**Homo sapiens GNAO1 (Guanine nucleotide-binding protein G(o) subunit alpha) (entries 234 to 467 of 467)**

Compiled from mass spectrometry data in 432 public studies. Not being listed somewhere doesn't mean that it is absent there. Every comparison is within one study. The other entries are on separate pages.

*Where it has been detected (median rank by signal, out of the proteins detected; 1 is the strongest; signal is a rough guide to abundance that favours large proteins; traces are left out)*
transplanted colon organoids — rank 3900 of 6700 (1 study)
HEK293 cells — rank 4100 of 7300 (7 studies, 2300 to 6600)
kidney cortex — rank 3800 of 6200 (1 study)
HEK293 Flp-In cells — rank 4500 of 8400 (1 study)
SK-MEL-2 cells — rank 3900 of 6600 (1 study)
colon organoids — rank 4200 of 7400 (1 study)
NT2-D1 cells — rank 3500 of 5000 (1 study)
T-REx-293 cells — rank 4700 of 8900 (1 study)
pancreatic stroma — rank 3700 of 5300 (1 study)
MCF-7 cells — rank 4100 of 6600 (2 studies, 3500 to 4800)
memory T cells — rank 3800 of 5500 (1 study)
Flp-In T-REx 293 cells — rank 4700 of 8300 (1 study)
colorectal adenoma — rank 4200 of 6300 (2 studies, 3600 to 4700)
U937 cells — rank 4500 of 7300 (1 study)
HEK293T cells — rank 4600 of 7400 (5 studies, 1100 to 5300)
embryoid bodies — rank 4600 of 7200 (1 study)
T-ALL cells — rank 4700 of 7500 (1 study)
lung tumor — rank 4500 of 6800 (2 studies, 4400 to 4600)
MFM223 and MDA-MB-231 cells — rank 4600 of 6900 (1 study)
liver metastasis — rank 4700 of 7000 (1 study)
HFFF-TERT fibroblasts (Homo sapiens with human cytomegalovirus) — rank 4800 of 7300 (1 study)
trophectoderm-like cells — rank 5400 of 8600 (1 study)

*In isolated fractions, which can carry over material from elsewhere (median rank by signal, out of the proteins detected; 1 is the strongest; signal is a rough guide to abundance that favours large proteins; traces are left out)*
brain, extracellular vesicles — rank 3 of 2400 (2 studies, 2 to 4)
prefrontal cortex, large extracellular vesicles — rank 3 of 1100 (1 study)
middle frontal gyrus, membranes — rank 8 of 1700 (1 study)
neuroblastoma xenograft, plasma membrane — rank 15 of 4300 (1 study)
white matter, extracellular vesicles — rank 15 of 3500 (1 study)
brain white matter, myelin — rank 20 of 4600 (1 study)
NBL-S cells, plasma membrane — rank 28 of 4800 (1 study)
SK-N-BE(2)-C cells, plasma membrane — rank 34 of 4900 (1 study)
prefrontal cortex, small extracellular vesicles — rank 11 of 510 (1 study)
cerebral cortex, synaptoneurosomes — rank 38 of 5400 (1 study)
angular gyrus, Sarkosyl-soluble fraction — rank 35 of 4000 (1 study)
IMR-5 cells, plasma membrane — rank 39 of 4500 (1 study)
spinal cord, synaptoneurosomes — rank 48 of 5500 (1 study)
fetal cortex cerebroids, insoluble extracellular matrix fraction — rank 41 of 2500 (1 study)
brain, extracellular matrix — rank 38 of 1200 (1 study)
brain, sarkosyl-insoluble fraction — rank 58 of 2500 (1 study)
Brodmann area 39 cortex, sarkosyl-insoluble fraction — rank 44 of 1200 (1 study)
frontal cortex, aggregate-depleted supernatant — rank 54 of 1500 (1 study)
NGP cells, plasma membrane — rank 110 of 5500 (1 study)
iPSC-derived astrocytes, extracellular vesicles — rank 76 of 2700 (1 study)
frontal cortex, extracellular matrix — rank 44 of 900 (1 study)
retina, RIPA buffer extract — rank 100 of 4600 (1 study)
cerebral organoids, extracellular vesicles — rank 61 of 1300 (1 study)
cerebral cortex, synaptosomes — rank 50 of 840 (1 study)
parietal cortex, extracellular matrix — rank 43 of 590 (1 study)
frontal cortex, high-speed pellet — rank 63 of 1100 (1 study)
cerebral cortex, insoluble fraction — rank 68 of 1200 (1 study)
cingulate gyrus, sarkosyl-insoluble fraction — rank 66 of 1100 (1 study)
substantia nigra, synaptosomes — rank 66 of 1100 (1 study)
cerebrospinal fluid, extracellular vesicles — rank 47 of 470 (1 study)
brain, total lysate — rank 72 of 1100 (1 study)
NB-EBC1 cells, plasma membrane — rank 160 of 5000 (1 study)
hippocampus, RIPA buffer extract — rank 140 of 4200 (1 study)
cerebral cortex, microvessels — rank 190 of 6100 (1 study)
Kelly cells, plasma membrane — rank 150 of 3400 (1 study)
substantia nigra, neuromelanin granules — rank 110 of 1800 (1 study)
subventricular zone, extracellular matrix — rank 74 of 700 (1 study)
substantia nigra pars compacta, neuromelanin granules — rank 100 of 1200 (1 study)
frontal cortex, sarkosyl-insoluble fraction — rank 110 of 1400 (2 studies, 44 to 180)
retina, extracellular vesicles — rank 110 of 1300 (1 study)
spinal cord, insoluble fraction — rank 84 of 690 (1 study)
fetal cortex cerebroids, cellular CHAPS-soluble fraction — rank 180 of 2700 (1 study)
cerebral cortex, sarkosyl-insoluble fraction — rank 160 of 1800 (1 study)
brain microvessels, microvessels — rank 150 of 1600 (1 study)
hippocampus, extracellular matrix — rank 83 of 500 (1 study)
hippocampus, lysis buffer extract — rank 250 of 4300 (1 study)
iPSC-derived motor neurons, synaptosomes — rank 270 of 3300 (1 study)
retina, lysis buffer extract — rank 360 of 4400 (1 study)
NCCIT cells, membranes — rank 320 of 3400 (1 study)
retinal pigment epithelium, mitochondria-enriched fraction — rank 370 of 4100 (1 study)
MDA-MB-231 cells, extracellular vesicles — rank 280 of 2100 (1 study)
iPSC-derived cortical neurons, insoluble fraction — rank 370 of 3200 (1 study)
fetal cortex cerebroids, soluble ECM fraction — rank 340 of 2800 (1 study)
caudate nucleus, extracellular vesicles — rank 190 of 840 (1 study)
amniotic epithelial cells, culture medium — rank 200 of 890 (1 study)
angular gyrus, sarkosyl-insoluble fraction — rank 680 of 7500 (1 study)
prefrontal cortex, extracellular vesicles — rank 230 of 820 (1 study)
SH-SY5Y cells, cell surface — rank 390 of 2300 (1 study)
amniotic fluid, extracellular vesicles — rank 510 of 3400 (1 study)
amniotic mesenchymal stem cells, culture medium — rank 280 of 970 (1 study)
HEK293T cells, microsomes — rank 760 of 6400 (1 study)
NLF cells, plasma membrane — rank 640 of 4300 (1 study)
HEK293T cells, extracellular vesicles — rank 710 of 4200 (1 study)
PANC-1 cells, extracellular vesicles — rank 610 of 2500 (1 study)
HEK293T cells, REEP5-positive ER membrane vesicles — rank 820 of 3700 (1 study)
SH-SY5Y cells, mitochondria — rank 810 of 3000 (1 study)
U2OS cells, mitochondrial membranes — rank 1100 of 3600 (1 study)

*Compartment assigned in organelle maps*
plasma membrane — U2OS cells

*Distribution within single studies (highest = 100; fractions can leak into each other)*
central nervous system cancer cell lines 100, skin cancer cell lines 86, autonomic ganglia cancer cell lines 55, esophagus cancer cell lines 39, down to stomach cancer cell lines 11
BT-20 cells 100, MDA-MB-157 cells 68, HCC1143 cells 32, HCC1419 cells 28, down to T47D cells 17
MDA-MB-468 cells 100, SUM185PE cells 62, BT-549 cells 38, MDA-MB-231 cells 37, down to HCC1599 cells 21
cortical neurons 100, neural progenitor cells 3, induced pluripotent stem cells 2
induced pluripotent stem cells 100, HT-29 cells 20, RKO cells 7
embryonic stem cells 100, embryoid bodies 57, foreskin fibroblasts 36
A375 cells 100, G-361 cells 59, RPMI-7951 cells 56, SH-4 cells 38, down to SK-MEL-1 cells 7
DND-41 cells 100, Jurkat cells 56, PF-382 cells 51, CCRF-HSB-2 cells 38, down to COG-LL-356h cells 4
TT cells 100, COR-L24 cells 35, KYSE-270 cells 8
subplate 100, spinal cord 94, striatum 66, cerebellar white matter 65, down to cerebellar cortex 39
induced pluripotent stem cells 100, iPSC-derived endothelial cells 5
SNU-387 cells 100, SNU-182 cells 1
SK-MEL-2 cells 100, LPS141 cells 76, NCI-H2030 cells 76, Jurkat cells 36, down to SK-MEL-147 cells 9
GAMG cells 100, U2OS cells 13, Jurkat cells 8, HEK293 cells 6, down to LNCaP cells 1
NBL-S cells 100, SH-SY5Y cells 48

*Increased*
gefitinib (48 h) vs untreated, both with control siRNA [human A431 epidermoid carcinoma cells]: 1.5-fold (n=3)
day 70 vs day 0 of differentiation [human cerebral organoids derived from stem cells]: 2.8-fold (n=4)
day 120 vs day 0 of differentiation [human cerebral organoids derived from stem cells]: 3.3-fold (n=4)
neurons vs neural progenitor cells [cortical neurons differentiated from human induced pluripotent stem cells vs neural progenitor cells differentiated from human induced pluripotent stem cells]: 25-fold (n=6)
cortical organoids (IDMA medium) vs undifferentiated iPSCs [10-week cortical organoids differentiated from human induced pluripotent stem cells vs human induced pluripotent stem cells (UCLiOO017-A-1 line)]: 49-fold (n=3)
cortical organoids (BrainPhys medium) vs undifferentiated iPSCs [10-week cortical organoids differentiated from human induced pluripotent stem cells vs human induced pluripotent stem cells (UCLiOO017-A-1 line)]: 44-fold (n=3)
LIN28B siRNA vs non-targeting control siRNA [human Daoy medulloblastoma cells]: 2.5-fold (n=3)
14 days of differentiation (PBS) vs undifferentiated [human neural stem cells differentiated in culture for 14 days vs human neural stem cells in culture]: 6.3-fold (n=3)
30 days of differentiation vs undifferentiated stem cells [human neocortex-derived neuroepithelial stem cell cultures]: 6.6-fold (n=3)
60 days of differentiation vs undifferentiated stem cells [human neocortex-derived neuroepithelial stem cell cultures]: 7.1-fold (n=3)
90 days of differentiation vs undifferentiated stem cells [human neocortex-derived neuroepithelial stem cell cultures]: 8.3-fold (n=3)
120 days of differentiation vs undifferentiated stem cells [human neocortex-derived neuroepithelial stem cell cultures]: 7-fold (n=2)
5 µM FRB44 vs untreated [patient-derived GNS166 glioma stem cells cultured as adherent neural stem cell cultures]: quantified only in FRB44 (n=4)
5 µM FRB56 vs untreated [patient-derived GNS166 glioma stem cells cultured as adherent neural stem cell cultures]: quantified only in FRB56 (n=4)
TIMMDC1 knockout vs wild type [human HEK293T cells]: quantified only in TIMMDC1 KO (n=3)
Ngn2-induced neurons (18 days) vs hiPSCs [human hiPSC-derived Ngn2-induced neurons vs human hiPSCs]: 63-fold (n=2)
differentiation time point 10 vs time point 1 [human iPSC-derived NGN2-induced glutamatergic neurons]: 4.8-fold (n=2)
day 6 vs day 0 of neuronal differentiation [H9 human embryonic stem cells differentiating into induced neurons by NGN2 induction]: 2.1-fold (n=2)
day 8 vs day 0 of neuronal differentiation [H9 human embryonic stem cells differentiating into induced neurons by NGN2 induction]: 4.4-fold (n=2)
day 10 vs day 0 of neuronal differentiation [H9 human embryonic stem cells differentiating into induced neurons by NGN2 induction]: 6.1-fold (n=2)
day 12 vs day 0 of neuronal differentiation [H9 human embryonic stem cells differentiating into induced neurons by NGN2 induction]: 9.4-fold (n=2)
9 days of differentiation vs undifferentiated iPSCs [human iPSC-derived NGN2-induced glial-free excitatory neurons (igNeurons) differentiated from iPSCs]: 22-fold (n=3)
day 15 vs day 9 of differentiation [human iPSC-derived NGN2-induced glial-free excitatory neurons (igNeurons) differentiated from iPSCs]: 1.6-fold (n=3)
day 40 neurons vs undifferentiated iPSCs [human iPSC-derived NGN2-induced glial-free excitatory neurons (igNeurons) differentiated from iPSCs]: 58-fold (n=3)
day 7 of neuronal induction vs undifferentiated iPSCs [human iPSC-derived cells carrying doxycycline-inducible NGN2, cultured feeder-free]: 15-fold (n=3)
day 14 of neuronal induction vs undifferentiated iPSCs [human iPSC-derived cells carrying doxycycline-inducible NGN2, cultured feeder-free]: 27-fold (n=3)
iPSC 201B7 vs parental dermal fibroblasts [human induced pluripotent stem cells 201B7 vs human dermal fibroblasts HDF1388 in culture]: quantified only in iPSC (n=3)
passage 0 vs day 17 of differentiation [human induced pluripotent stem cells differentiated into keratinocytes in culture]: 1.5-fold (n=5)
day 3 of neuronal differentiation vs undifferentiated iPSCs [human KOLF2.1J iPSCs differentiated into neurons in culture]: 1.6-fold (n=5)
day 7 of neuronal differentiation vs undifferentiated iPSCs [human KOLF2.1J iPSCs differentiated into neurons in culture]: 6.3-fold (n=5)
day 10 of neuronal differentiation vs undifferentiated iPSCs [human KOLF2.1J iPSCs differentiated into neurons in culture]: 6.6-fold (n=5)
day 14 of neuronal differentiation vs undifferentiated iPSCs [human KOLF2.1J iPSCs differentiated into neurons in culture]: 10-fold (n=5); this study has 2 more such comparisons
day 5 vs day 0 of doxycycline-induced NGN3 differentiation [human NGN3-inducible iPSC-derived neurons (NGN3m line) differentiated in culture]: 6.6-fold (n=3)
day 5 vs day 3 of doxycycline-induced NGN3 differentiation [human NGN3-inducible iPSC-derived neurons (NGN3m line) differentiated in culture]: 4.8-fold (n=3)
hepatocellular carcinoma vs intrahepatic cholangiocarcinoma on normal liver [fresh-frozen tumour tissue from patients with liver or bile duct cancers]: 4.8-fold (n=6)
day 15 of differentiation vs day 0, wild type [human LUHMES cells differentiated towards neurons in culture]: quantified only in WT day 15 (n=3)
large cell neuroendocrine carcinoma vs adenocarcinoma [early-stage non-small cell lung cancer tumours]: 1.9-fold (n=10)
CD44 siRNA knockdown vs control [human MDA-MB-231 breast cancer cells]: 1.4-fold (n=3)
differentiation time point 10 vs time point 1 [human iPSC-derived patterned motor neurons]: 9.8-fold (n=2)
ALKAL2 with lorlatinib vs ALKAL2 alone, 24 h [human NB1 neuroblastoma cells]: 1.4-fold (n=2)
3D neurosphere culture vs 2D monolayer culture [iPSC-derived neural stem cells from human donors]: 2.2-fold (n=5)
day 21 neural stem cells vs day 0 iPSCs [3D neural stem cell spheroids derived from human SBAD2 iPSCs by neural induction vs human SBAD2 induced pluripotent stem cells]: 2.1-fold (n=5)
EZH2 inhibitor vs DMSO [human OCI-Ly18 diffuse large B cell lymphoma cells]: 1.5-fold (n=4)
DOT1L inhibitor plus EZH2 inhibitor vs DMSO [human OCI-Ly18 diffuse large B cell lymphoma cells]: 2.4-fold (n=4)
RMC-7977 (168 h) vs DMSO [human PANC-1 pancreatic cancer cells]: 3.4-fold (n=3)
day 3 vs day 0 of neuronal induction, 2D culture [human ReNcell neural stem cells differentiated into neurons]: 3.1-fold (n=2)
day 8 vs day 0 of neuronal induction, 2D culture [human ReNcell neural stem cells differentiated into neurons]: 6.3-fold (n=2)
day 18 vs day 0 of neuronal induction, 2D culture [human ReNcell neural stem cells differentiated into neurons]: 8-fold (n=2)
day 3 vs day 0 of neuronal induction, 3D culture [human ReNcell neural stem cells differentiated into neurons]: 3.6-fold (n=2); this study has 2 more such comparisons
differentiated vs undifferentiated, wild type [human SH-SY5Y neuroblastoma cells]: 2.1-fold (n=3)
retinoic acid in 10% FBS for 6 days vs undifferentiated [human SH-SY5Y neuroblastoma cells]: 1.8-fold (n=3)
retinoic acid in 3% FBS for 6 days vs undifferentiated [human SH-SY5Y neuroblastoma cells]: 1.5-fold (n=3)
CDS2 knockout vs control sgRNA [human SK-MEL-2 melanoma cells]: 1.5-fold (n=4)
day 60 vs day 40 [intact dorsal forebrain-enriched telencephalic organoids grown from human H9 embryonic stem cells]: 1.5-fold (n=3)
day 90 vs day 60 [intact dorsal forebrain-enriched telencephalic organoids grown from human H9 embryonic stem cells]: 1.5-fold (n=3)
TA shRNA knockdown vs no knockdown, both with doxycycline for 9 days [human WaGa Merkel cell carcinoma cells]: 1.9-fold (n=3)
TA shRNA knockdown vs wild type (10 days) [human WaGa Merkel cell carcinoma cells]: 1.9-fold (n=3)

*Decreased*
dBET6-resistant vs parental [human A1847 ovarian cancer cells]: 1.9-fold (n=4)
thalidomide-degrader-resistant vs parental [human A1847 ovarian cancer cells]: 2-fold (n=4)
adrenocortical tumour vs normal adrenal tissue [adrenal gland tissue from children]: 3.4-fold (n=32)
colon tumour vs non-tumour mucosa [extracellular vesicles isolated from the interstitium of human colon tissue]: 3.4-fold (n=10)
primary colorectal cancer tumour vs normal colon tissue [formalin-fixed paraffin-embedded tissue from colorectal cancer patients]: 3.4-fold (n=16)
primary colorectal carcinoma vs normal adjacent mucosa [colon tissue of patients with metastatic colorectal cancer]: 5.4-fold (n=4)
colorectal cancer tumor vs adjacent normal tissue [colon tissue from colorectal cancer patients]: 4.2-fold (n=45)
embryoid bodies vs iPSCs [embryoid bodies differentiated from human hi12 iPSCs vs human hi12 induced pluripotent stem cells]: 1.6-fold (n=3)
embryoid body differentiation vs undifferentiated stem cells [embryoid bodies differentiated from human H9 embryonic stem cells vs human H9 embryonic stem cells]: 1.8-fold (n=3)
E326K GCase overexpression vs empty vector [human Flp-In T-REx HEK293 cells inducibly expressing V5-FLAG-tagged GCase or empty vector]: 1.4-fold (n=2)
L444P GCase overexpression vs empty vector [human Flp-In T-REx HEK293 cells inducibly expressing V5-FLAG-tagged GCase or empty vector]: 1.5-fold (n=2)
HBO1 overexpression vs empty vector [human HEK293T cells]: quantified only in vector control (n=3)
miR-34a vs negative control siRNA [human HEK293T cells]: 1.9-fold (n=5)
abasic-modified miR-34a vs negative control siRNA [human HEK293T cells]: 1.9-fold (n=5)
LYSET knockout vs wild type [lysosomes purified from human HEK293T cells]: 2.8-fold (n=3)
vaccinia virus infection (18 h) vs mock [human HFFF-TERT fibroblasts, cell-surface glycoprotein enrichment]: 1.6-fold (n=2)
induced hepatocytes vs iPSCs, both control [induced hepatocytes differentiated from human iPSCs in culture vs human induced pluripotent stem cells]: 2.2-fold (n=5)
aneurysm tissue without thrombus vs control aorta [infrarenal abdominal aorta tissue from human adults]: 3.6-fold (n=5)
TNFα and IL-1β stimulation (14 days) vs unstimulated [small extracellular vesicles from the supernatant of human iPSC-derived astrocytes]: 2.2-fold (n=5)
iPSC-derived endothelial cells (day 21) vs undifferentiated iPSCs [human iPSC-derived endothelial cells vs human induced pluripotent stem cells]: 18-fold (n=3)
day 17 of differentiation vs day 0 [human induced pluripotent stem cells differentiated into keratinocytes in culture]: 2.7-fold (n=5)
day 4 of differentiation vs day 0 iPSCs [human Ff-I01 iPSCs differentiated into hepatocyte-like cells in 2D culture]: 2-fold (n=2)
day 7 of differentiation vs day 0 iPSCs [human Ff-I01 iPSCs differentiated into hepatocyte-like cells in 2D culture]: 3.2-fold (n=3)
day 9 of differentiation vs day 0 iPSCs [human Ff-I01 iPSCs differentiated into hepatocyte-like cells in 2D culture]: 4.9-fold (n=3)
day 11 of differentiation vs day 0 iPSCs [human Ff-I01 iPSCs differentiated into hepatocyte-like cells in 2D culture]: 6.8-fold (n=3); this study has 3 more such comparisons
chronic BRAF-inhibitor resistant vs parental, both DMSO-treated [human K029A melanoma cells]: 2.2-fold (n=3)
CDS2 knockout vs control sgRNA [human K562 leukemia cells]: 1.7-fold (n=4)
day 34 vs day 22 of differentiation [kidney organoids differentiated from human induced pluripotent stem cells]: 1.8-fold (n=3)
hepatocellular carcinoma tumor vs adjacent non-tumor tissue [liver tissue from patients with hepatocellular carcinoma]: 3-fold (n=124)
liver metastasis vs normal adjacent colon mucosa [liver tissue of patients with metastatic colorectal cancer vs colon tissue of patients with metastatic colorectal cancer]: 14-fold (n=4)
lymphocyte-rich hepatocellular carcinoma vs adjacent normal tissue [formalin-fixed paraffin-embedded liver tissue from patients with hepatocellular carcinoma]: 1.5-fold (n=13)
CL1-5 cell line vs CL1-0 cell line [membrane proteins from human lung adenocarcinoma cell lines]: 1.8-fold (n=3)
co-culture with neural progenitor cells vs spheroids alone [human MCF-7 breast cancer cells FACS-sorted from 3D spheroids]: 2.2-fold (n=4)
12 h after enzymatic dissociation vs undissociated monolayer [human induced pluripotent stem cell-derived retinal pigment epithelium monolayers]: 1.4-fold (n=3)
48 h after enzymatic dissociation vs undissociated monolayer [human induced pluripotent stem cell-derived retinal pigment epithelium monolayers]: 1.8-fold (n=3)
HFrEF without right ventricular dysfunction vs non-failing donor hearts [right ventricular myocardium of human hearts]: 2.2-fold (n=10)
HFrEF with right ventricular dysfunction vs non-failing donor hearts [right ventricular myocardium of human hearts]: 2.3-fold (n=10)
4 days vs 0 min of differentiation [human pluripotent stem cells differentiating into cerebral organoids]: 1.5-fold (n=4)
8 days vs 0 min of differentiation [human pluripotent stem cells differentiating into cerebral organoids]: 1.6-fold (n=4)
SW620 vs SW480 cells [human SW620 colorectal adenocarcinoma cells vs human SW480 colorectal adenocarcinoma cells]: 1.4-fold (n=3)
hypospermatogenesis vs obstructive azoospermia with normal spermatogenesis [formalin-fixed paraffin-embedded testis biopsies from men with azoospermia]: 1.8-fold (n=9)
Sertoli cell only syndrome vs obstructive azoospermia with normal spermatogenesis [formalin-fixed paraffin-embedded testis biopsies from men with azoospermia]: 2.5-fold (n=9)

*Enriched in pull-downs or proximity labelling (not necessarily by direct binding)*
IQGAP3 promoter region 1 DNA pull-down vs control pull-down [biotinylated DNA pull-downs from nuclear extracts of human glioblastoma stem cells]: 12-fold (n=2)
IQGAP3 promoter region 2 DNA pull-down vs control pull-down [biotinylated DNA pull-downs from nuclear extracts of human glioblastoma stem cells]: 12-fold (n=2)
wild-type Sec61b pull-down vs control pull-down [Sec61b pull-downs from human HEK293 cells]: quantified only in Sec61b WT (n=2)
with hydroxylamine vs without hydroxylamine [acyl-biotin exchange pull-downs from human HEK293T cells]: quantified only in with hydroxylamine (n=2)

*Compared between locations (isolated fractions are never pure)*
density fraction 4 (endo-lysosomal-enriched EVs) vs fraction 1 (plasma membrane-enriched EVs) [extracellular vesicles isolated by density gradient from postmortem brain tissue of individuals with Alzheimer's disease]: 2.3-fold lower (n=8)
density fraction 8 vs fraction 1 [extracellular vesicles isolated by density gradient from postmortem brain tissue of individuals with Alzheimer's disease]: 2-fold lower (n=5)
artery vs adjacent parenchyma, non-demented control [Homo sapiens]: 2.6-fold lower (n=4)
isolated cerebral vessels vs bulk cortical tissue [cortical brain tissue of healthy adult humans]: 2.5-fold lower (n=4)
fibroblasts vs iPSCs [Homo sapiens]: 4.5-fold lower (n=3)
foreskin fibroblasts vs H9 embryonic stem cells [Homo sapiens]: 2.7-fold lower (n=3)
microsomes vs cell lysate [human HEK293T cells expressing cleavable epitope-tagged REEP5]: 1.9-fold higher (n=3)
HT-29 cells vs iPSCs [Homo sapiens]: 5-fold lower (n=3)
hiPS cells vs HEK293 cells, both carrying inducible KRAB-dCas9 [Homo sapiens]: 22-fold higher (n=3)
neurites vs somata, wild-type ZNF804A [Homo sapiens iPSC-derived cortical neurons]: 1.7-fold higher (n=5)
30,000 g pellet vs 10,000 g pellet [extracellular vesicles from conditioned medium of human Jurkat cells]: 2.3-fold higher (n=3)
100,000 g pellet vs 10,000 g pellet [extracellular vesicles from conditioned medium of human Jurkat cells]: 3.2-fold higher (n=3)
CD44-negative GLAST-negative oligodendrocyte-like cells vs CD44-positive GLAST-positive astrocyte-like cells [sorted cells of the IDH1-mutant astrocytoma-derived line LGG275 after growth factor withdrawal]: 3-fold lower (n=3)
hSYN1::dTomato+ neurons vs SOX2::EGFP+ progenitors at day 40 [Homo sapiens]: 1.6-fold higher (n=3)
hSYN1::dTomato+ neurons vs SOX2::EGFP+ progenitors at day 90 [Homo sapiens]: 1.3-fold higher (n=3)
hSYN1::dTomato+ neurons vs SOX2::EGFP+ progenitors at day 120 [Homo sapiens]: 1.4-fold higher (n=3)
islets vs exocrine tissue, non-pregnant [Homo sapiens]: 9.9-fold higher (n=6)
RKO cells vs iPSCs [Homo sapiens]: 14-fold lower (n=3)
skull vs pelvis [Homo sapiens]: 4.1-fold higher (n=15)
skull vs vertebra [Homo sapiens]: 3.2-fold higher (n=15)
tumor cell compartment vs stroma compartment, primary tumor [Homo sapiens]: 3.2-fold higher (n=12)
spinal cord vs cerebral cortex [formalin-fixed paraffin-embedded mid-gestation human fetal brain tissue (14-16 gestational weeks)]: 1.6-fold higher (n=6)
small extracellular vesicles vs cell lysate [human SW480 colorectal cancer cells]: quantified only in SW480 sEV (n=3)
large extracellular vesicles vs cell lysate [human SW480 colorectal cancer cells]: quantified only in SW480 lEV (n=3)
white matter vs cortex in control brain [laser-microdissected formalin-fixed post-mortem human brain tissue]: 1.6-fold lower (n=3)